# Homo sapiens SFXN3 (Sideroflexin-3) [Q9BWM7] (entries 1 to 257 of 1028)

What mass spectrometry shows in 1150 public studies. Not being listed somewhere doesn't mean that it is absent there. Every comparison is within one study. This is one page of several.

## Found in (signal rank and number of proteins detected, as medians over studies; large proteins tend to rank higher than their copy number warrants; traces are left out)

- bile duct; no. 170 of 4600 (1 study)
- jejunal enteroids; no. 240 of 6700 (1 study)
- jejunal enterocytes; no. 230 of 6200 (1 study)
- jejunal mucosa; no. 270 of 6400 (1 study)
- temporal artery; no. 230 of 4200 (1 study)
- hippocampal graft (Homo sapiens with Mus musculus); no. 320 of 7600 (1 study)
- iPSC-derived macrophages; no. 260 of 4500 (4 studies, 84 to 430)
- skin mast cells; no. 220 of 2900 (1 study)
- dentate gyrus; no. 290 of 4900 (1 study)
- temporal cortex; no. 310 of 4800 (2 studies, 220 to 400)
- myospheres; no. 240 of 2500 (1 study)
- dermis; no. 250 of 2500 (2 studies, 160 to 330)
- perirhinal cortex; no. 350 of 4900 (1 study)
- macrophages; no. 310 of 3600 (2 studies, 140 to 480)
- RH36 cells; no. 330 of 4300 (1 study)
- iPSC-derived endothelial cells; no. 430 of 6700 (1 study)
- entorhinal cortex; no. 360 of 4800 (1 study)
- cultured adipocytes; no. 410 of 6000 (1 study)
- PSN1 cells; no. 510 of 8900 (1 study)
- HEK293 Flp-In cells; no. 510 of 8400 (1 study)
- PEO1 cells; no. 440 of 6300 (1 study)
- adipose tissue mast cells; no. 310 of 3000 (1 study)
- iPSC-derived astrocytes; no. 470 of 6800 (4 studies, 430 to 980)
- DKFZ-BT66 cells; no. 430 of 5700 (1 study)
- hippocampus; no. 370 of 4100 (4 studies, 340 to 830)
- IMR-90 cells; no. 520 of 7500 (1 study)
- CA1 region of hippocampus; no. 440 of 5300 (1 study)
- microglia; no. 540 of 7200 (1 study)
- occipital artery; no. 410 of 4200 (1 study)
- granulosa cells; no. 400 of 4000 (4 studies, 260 to 530)
- osteoblasts; no. 560 of 7100 (1 study)
- iPSC-derived midbrain dopaminergic neurons; no. 570 of 6800 (2 studies, 430 to 710)
- hepatic stellate cells; no. 560 of 6400 (1 study)
- giant cell tumor of bone cells; no. 590 of 7000 (1 study)
- paraganglioma; no. 420 of 3500 (1 study)
- motor cortex; no. 410 of 3000 (1 study)
- premotor cortex; no. 450 of 3700 (1 study)
- internal thoracic artery endothelial cells; no. 410 of 3000 (1 study)
- placenta barrier model; no. 630 of 7000 (1 study)
- iPSC-derived microglia; no. 610 of 6500 (3 studies, 320 to 2100)
- AML blasts; no. 580 of 5800 (2 studies, 340 to 830)
- lentoid bodies; no. 720 of 8700 (1 study)
- cerebral cortex; no. 530 of 4600 (6 studies, 350 to 940)
- HBLAK cells; no. 380 of 2400 (1 study)
- cerebellum; no. 480 of 3700 (5 studies, 210 to 1000)
- liver sinusoidal endothelial cells; no. 650 of 6800 (1 study)
- ReN-derived astrocytes; no. 380 of 2300 (1 study)
- leukemic stem/progenitor cells; no. 700 of 7800 (1 study)
- carotid atherosclerotic plaque; no. 440 of 3000 (2 studies, 320 to 560)
- monocyte-derived macrophages; no. 500 of 3900 (10 studies, middle half 470 to 660)
- synovial fibroblasts; no. 620 of 6000 (1 study)
- Burkitt lymphoma tumor; no. 560 of 4900 (1 study)
- prostate tumor orthograft (Homo sapiens with Mus musculus); no. 440 of 3000 (1 study)
- proximal tubular epithelial cells; no. 650 of 6400 (1 study)
- UPMM2 cells; no. 460 of 3000 (1 study)
- medulloblastoma tumor; no. 760 of 8300 (1 study)
- skin tumor; no. 680 of 6500 (1 study)
- HSMM-C3 cells; no. 540 of 4100 (1 study)
- gingival fibroblasts (Homo sapiens with Human alphaherpesvirus 1); no. 610 of 5200 (1 study)
- THP-1 cells (Homo sapiens with Semliki Forest virus); no. 600 of 4900 (1 study)
- pancreatic tumor epithelium; no. 480 of 3200 (1 study)
- aortic valve; no. 530 of 3800 (1 study)
- blood outgrowth endothelial cells; no. 790 of 8300 (1 study)
- peripheral blood leukocytes; no. 550 of 4100 (1 study)
- OMM2.3 cells; no. 520 of 3300 (1 study)
- endothelial colony forming cells; no. 840 of 8300 (1 study)
- coronary artery endothelial cells; no. 630 of 4700 (3 studies, 490 to 1800)
- intervertebral disc (Homo sapiens with Mycobacterium tuberculosis); no. 340 of 1400 (1 study)
- NUGC-4 cells; no. 450 of 2300 (1 study)
- kidney endothelial cells; no. 860 of 8500 (1 study)
- retina; no. 590 of 4100 (2 studies, 580 to 610)
- trophectoderm stem cells; no. 510 of 3000 (1 study)
- liver endothelial cells; no. 870 of 8400 (1 study)
- thoracic aorta; no. 780 of 6800 (1 study)
- EA.hy926 cells; no. 850 of 7900 (2 studies, 640 to 1100)
- AGS cells; no. 700 of 5300 (3 studies, 540 to 2300)
- lung endothelial cells; no. 890 of 8500 (1 study)
- cardiac endothelial cells; no. 890 of 8400 (1 study)
- OCI-AML3 cells; no. 640 of 4300 (3 studies, 640 to 800)
- U-87 MG cells; no. 700 of 5200 (4 studies, 490 to 1200)
- intestinal organoid monolayers (Homo sapiens with microbial community); no. 780 of 6300 (1 study)
- THP-1 macrophages (Homo sapiens with Vaccinia virus); no. 830 of 7200 (1 study)
- brain; no. 670 of 4700 (5 studies, 430 to 970)
- chorionic villi; no. 340 of 1100 (2 studies, 230 to 440)
- H4 cells; no. 720 of 5100 (1 study)
- MDA-MB-435 cells; no. 450 of 2000 (1 study)
- Hs 578T cells; no. 770 of 5800 (1 study)
- bone marrow mesenchymal stromal cells; no. 710 of 4800 (2 studies, 610 to 800)
- HepaRG cells; no. 500 of 2400 (1 study)
- iPSC-derived dopaminergic neurons; no. 960 of 8800 (1 study)
- pericytes; no. 840 of 6500 (1 study)
- sonicate fluid; no. 540 of 2700 (1 study)
- pheochromocytoma cells; no. 630 of 3600 (1 study)
- RD cells; no. 920 of 7700 (2 studies, 520 to 1300)
- LS1034 cells; no. 940 of 7900 (1 study)
- liver metastasis; no. 890 of 7000 (1 study)
- SK-MEL-2 cells; no. 860 of 6600 (1 study)
- prefrontal cortex; no. 750 of 5000 (2 studies, 700 to 810)
- mobilized peripheral blood CD34+ cells; no. 980 of 8300 (1 study)
- brain endothelial cells; no. 1000 of 8500 (1 study)
- VL-17A cells; no. 850 of 6100 (1 study)
- amygdala; no. 460 of 1700 (1 study)
- kidney tubules; no. 780 of 5000 (1 study)
- SCC-25 cells; no. 630 of 3300 (1 study)
- craniopharyngioma; no. 660 of 3600 (1 study)
- valve interstitial cells; no. 970 of 7600 (1 study)
- skeletal muscle myotubes; no. 650 of 3400 (2 studies, 320 to 980)
- glioblastoma stem cells; no. 550 of 2500 (1 study)
- skin-derived mast cells; no. 710 of 4100 (1 study)
- DKFZ-BT40 cells; no. 840 of 5600 (1 study)
- UMRC-2 cells; no. 550 of 2400 (1 study)
- LGG275 astrocytoma cells; no. 820 of 5300 (1 study)
- QBI-293 cells; no. 940 of 7000 (1 study)
- astrocytes (Homo sapiens with Human immunodeficiency virus 1 with Severe acute respiratory syndrome coronavirus 2); no. 850 of 5600 (1 study)
- THP-1 macrophages; no. 780 of 4800 (9 studies, middle half 520 to 970)
- brain microvascular endothelial cells; no. 800 of 4900 (5 studies, 640 to 1100)
- peripheral blood leukemia cells; no. 860 of 5600 (3 studies, 600 to 1100)
- UPMD2 cells; no. 650 of 3200 (1 study)
- SK-N-SH cells (Homo sapiens with Severe acute respiratory syndrome coronavirus 2); no. 790 of 4600 (1 study)
- astrocytes; no. 740 of 4000 (3 studies, 730 to 1100)
- substantia nigra; no. 820 of 4800 (3 studies, 670 to 950)
- olfactory bulb; no. 650 of 3000 (2 studies, 640 to 650)
- cholangiocytes; no. 1000 of 7500 (1 study)
- 1321N1 cells; no. 1200 of 11000 (1 study)
- iris; no. 620 of 2800 (1 study)
- LX-2 cells; no. 1000 of 7300 (2 studies, 820 to 1200)
- endothelial cells; no. 610 of 2700 (2 studies, 220 to 1000)
- placental villi; no. 680 of 3200 (1 study)
- pancreatic tumor stroma; no. 520 of 1900 (1 study)
- fibroblastic foci; no. 540 of 2000 (2 studies, 480 to 600)
- SK-MEL-147 cells; no. 1100 of 8000 (1 study)
- 3D bone model; no. 700 of 3300 (1 study)
- peripheral blood AML blasts; no. 900 of 5500 (1 study)
- testis; no. 750 of 3900 (2 studies, 400 to 1100)
- frontal cortex; no. 740 of 3700 (5 studies, 270 to 3300)
- temporal lobe; no. 750 of 3800 (1 study)
- articular chondrocytes; no. 1000 of 7200 (1 study)
- ERα-CALUX cells; no. 840 of 4700 (1 study)
- transplanted colon organoids; no. 840 of 4700 (1 study)
- lung microvascular endothelial cells; no. 830 of 4600 (1 study)
- bone marrow stromal stem cells; no. 750 of 3700 (1 study)
- astrocytes (Homo sapiens with Severe acute respiratory syndrome coronavirus 2); no. 920 of 5600 (1 study)
- intermediate monocytes; no. 800 of 4100 (1 study)
- LN-18 cells; no. 590 of 2300 (1 study)
- hCMEC/D3 cells; no. 920 of 5500 (2 studies, 650 to 1200)
- patient-derived tumoroids; no. 1000 of 6600 (1 study)
- iPSC-derived neurons; no. 1000 of 6800 (4 studies, 460 to 2800)
- cortical plate; no. 640 of 2600 (1 study)
- MV4-11 cells; no. 1000 of 6300 (6 studies, 400 to 1500)
- small intestine epithelium; no. 380 of 890 (1 study)
- gastric tumor tissue; no. 490 of 1500 (1 study)
- SK-HEP-1 cells; no. 760 of 3600 (1 study)
- mitral valve; no. 690 of 3000 (1 study)
- MKN45 cells; no. 630 of 2400 (1 study)
- high-grade glioma; no. 750 of 3500 (2 studies, 690 to 810)
- pancreatic ductal adenocarcinoma xenograft (Homo sapiens with Mus musculus); no. 680 of 2800 (1 study)
- decidua; no. 560 of 1900 (1 study)
- Tig120 fibroblasts; no. 760 of 3500 (1 study)
- intestine; no. 660 of 2600 (1 study)
- cancer-associated fibroblasts; no. 1100 of 6700 (2 studies, 680 to 1500)
- Purkinje cells; no. 760 of 3400 (1 study)
- cortical organoids; no. 920 of 4900 (4 studies, 270 to 1200)
- dermal lymphatic endothelial cells; no. 900 of 4600 (1 study)
- tumor-associated macrophages; no. 900 of 4700 (2 studies, 850 to 950)
- WM239A cells; no. 1100 of 7200 (1 study)
- organotypic epidermis; no. 1100 of 6700 (1 study)
- gastric tumor stroma; no. 520 of 1500 (1 study)
- bone marrow mesenchymal stem cells; no. 840 of 4000 (3 studies, 620 to 1100)
- skin fibroblasts; no. 850 of 4100 (9 studies, middle half 600 to 1400)
- parietal cortex; no. 810 of 3700 (1 study)
- iPSC-derived astrocytes (Homo sapiens with JC polyomavirus); no. 1200 of 7600 (1 study)
- OMM2.5 cells; no. 780 of 3400 (1 study)
- dermal fibroblasts; no. 990 of 5300 (10 studies, middle half 940 to 1200)
- brain parenchyma; no. 320 of 570 (1 study)
- skin dermal-epidermal junction; no. 410 of 920 (1 study)
- Caco-2 cells; no. 950 of 4900 (4 studies, 200 to 4300)
- HFF-1 cells (Homo sapiens with Human betaherpesvirus 5); no. 970 of 5100 (1 study)
- SK-MEL-28 cells; no. 1100 of 7000 (2 studies, 910 to 1400)
- amnion; no. 630 of 2100 (1 study)
- HUVEC; no. 1100 of 6000 (7 studies, 310 to 1800)
- melanoma; no. 1100 of 6100 (2 studies, 830 to 1300)
- CuFi-5 cells; no. 830 of 3700 (1 study)
- SGBS preadipocytes; no. 700 of 2600 (1 study)
- OE33 cells; no. 930 of 4600 (2 studies, 710 to 1100)
- N/TERT-1 keratinocytes; no. 1100 of 6900 (1 study)
- mature monocyte-derived dendritic cells (Homo sapiens with human herpesvirus 2); no. 860 of 3800 (1 study)
- lung alveoli; no. 570 of 1700 (1 study)
- NB1 cells; no. 1300 of 8300 (2 studies, 1100 to 1400)
- platelets; no. 800 of 3300 (6 studies, 620 to 1600)
- monocytes (Homo sapiens with Zika virus); no. 750 of 2800 (1 study)
- EBC-1 cells; no. 1200 of 7100 (1 study)
- infrarenal aorta; no. 680 of 2300 (1 study)
- kidney; no. 780 of 3100 (8 studies, middle half 730 to 980)
- MFM223 and MDA-MB-231 cells; no. 1200 of 6900 (1 study)
- brainstem; no. 890 of 4000 (1 study)
- mature monocyte-derived dendritic cells (Homo sapiens with human herpesvirus 1); no. 870 of 3800 (1 study)
- KGN cells; no. 900 of 4100 (3 studies, 890 to 940)
- pericytes (Homo sapiens with Human immunodeficiency virus 1 with Severe acute respiratory syndrome coronavirus 2); no. 1100 of 6500 (1 study)
- limbal epithelial stem cells; no. 910 of 4100 (1 study)
- melanoma tumor; no. 740 of 2700 (1 study)
- lung tumor; no. 980 of 4700 (5 studies, 680 to 1900)
- osteosarcoma cells; no. 1200 of 7100 (1 study)
- iPSC-derived cardiomyocytes; no. 1100 of 6000 (5 studies, 970 to 1900)
- epithelium overlying fibroblastic foci; no. 730 of 2500 (1 study)
- 143B cells; no. 980 of 4500 (1 study)
- amniotic fluid cells; no. 760 of 2700 (1 study)
- skin organoid epidermis; no. 1200 of 7100 (1 study)
- BT40 cells; no. 1000 of 4600 (1 study)
- KM12C cells; no. 1200 of 6800 (1 study)
- gingival epithelial cells; no. 500 of 1100 (1 study)
- KCNR cells; no. 1400 of 8700 (1 study)
- differentiated neurons; no. 840 of 3200 (1 study)
- heart; no. 960 of 4200 (3 studies, 850 to 2400)
- lung adenocarcinoma cells; no. 1300 of 7100 (2 studies, 830 to 1700)
- AML cells; no. 1200 of 6000 (3 studies, 740 to 1200)
- arterial media; no. 390 of 670 (1 study)
- SH-SY5Y cells; no. 1300 of 7100 (15 studies, middle half 1200 to 1800)
- acute myeloid leukemia cells; no. 990 of 4300 (1 study)
- pericytes (Homo sapiens with Severe acute respiratory syndrome coronavirus 2); no. 1200 of 6500 (1 study)
- UPMM3 cells; no. 870 of 3200 (1 study)
- THP-1 cells; no. 1000 of 4600 (18 studies, middle half 530 to 1700)
- bone marrow-derived mesenchymal stromal cells; no. 390 of 650 (1 study)
- MD55A3 cells; no. 1300 of 7700 (1 study)
- neurons; no. 1200 of 5800 (1 study)
- ileum; no. 920 of 3500 (1 study)
- PC-3 cells; no. 1200 of 6400 (9 studies, middle half 1100 to 1500)
- mature monocyte-derived dendritic cells; no. 960 of 3800 (1 study)
- brown adipocytes; no. 860 of 3100 (1 study)
- occipital cortex; no. 970 of 3800 (1 study)
- rectal cancer; no. 990 of 4000 (1 study)
- HFE145 cells; no. 770 of 2400 (1 study)
- SNU-423 cells; no. 1300 of 6600 (1 study)
- glioblastoma tumor; no. 880 of 3100 (1 study)
- adrenal gland; no. 1200 of 6300 (3 studies, 450 to 1800)
- LNCaP AI cells; no. 1300 of 6700 (1 study)
- pancreatic tumor; no. 1100 of 5100 (4 studies, 670 to 1500)
- bladder cancer cell lines; no. 1100 of 4900 (1 study)
- monocyte-derived mature dendritic cells (Homo sapiens with Human alphaherpesvirus 2); no. 990 of 3900 (1 study)
- U251 cells; no. 1200 of 5400 (3 studies, 960 to 2200)
- glomeruli; no. 990 of 3800 (2 studies, 790 to 1200)
- H441 cells; no. 1400 of 7600 (3 studies, 1300 to 1500)
- patient-derived glioblastoma cells; no. 1000 of 4100 (1 study)
- HSC-6 cells; no. 920 of 3200 (1 study)
- aortic smooth muscle cells; no. 1200 of 5300 (1 study)
- CD4+ T cells; no. 1400 of 7700 (3 studies, 1000 to 2000)
- thyroid gland; no. 1000 of 4000 (3 studies, 700 to 1600)
- olfactory mucosa; no. 940 of 3300 (1 study)
- cytotrophoblast progenitor cells; no. 880 of 2900 (1 study)
- skin; no. 950 of 3400 (9 studies, middle half 630 to 1100)
- blood platelets; no. 830 of 2600 (4 studies, 640 to 2100)
- hepatocyte spheroids; no. 920 of 3200 (3 studies, 800 to 1700)
- cervical squamous cell carcinoma cells; no. 1300 of 6300 (1 study)
- white matter; no. 830 of 2600 (5 studies, 630 to 1100)
- intestinal epithelial cell monolayers; no. 1200 of 5500 (1 study)
- enteroids; no. 1300 of 6300 (1 study)
- monocyte-derived mature dendritic cells; no. 1000 of 3900 (1 study)
- ARPE-19 cells; no. 1300 of 6600 (2 studies, 1100 to 1600)